# Gallus gallus A0A1D5PJY5 (DNA-directed RNA polymerase II subunit GRINL1A)

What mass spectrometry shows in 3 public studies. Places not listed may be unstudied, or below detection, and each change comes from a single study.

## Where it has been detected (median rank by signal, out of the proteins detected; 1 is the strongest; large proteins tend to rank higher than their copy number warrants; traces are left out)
- DT40 cells	rank 3800 of 6100 (1 study)
- chondrogenic micromass culture	rank 4100 of 5900 (1 study)

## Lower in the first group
- day 6 vs day 1 of chondrogenic culture [chondrogenic micromass cultures from chicken embryonic limb bud chondroprogenitor cells]: quantified only in Day 1 (n=3)

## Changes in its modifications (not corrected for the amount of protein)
- S266 phosphorylation (A0A1D5PJY5): 4 h incubation at 37.8 °C vs diapause [chicken embryos (blastoderm)]: 1.4x lower (n=3)